**MXAN_4914 (F5/8 type C domain protein), Myxococcus xanthus [Q1D2Q3]**

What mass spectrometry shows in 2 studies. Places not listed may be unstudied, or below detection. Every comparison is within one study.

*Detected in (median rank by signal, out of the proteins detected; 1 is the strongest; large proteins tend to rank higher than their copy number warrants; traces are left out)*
* cultured cells | #2900 of 4300 (1 study)

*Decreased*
* exponentially growing suspension cultures of Myxococcus xanthus DK1622 in CTT medium; ddiA deletion vs wild type: 1.5× (n=4)
* exponentially growing suspension cultures of Myxococcus xanthus DK1622 in CTT medium; ddiA deletion vs wild type, both treated with mitomycin C for 5 h: 2× (n=4)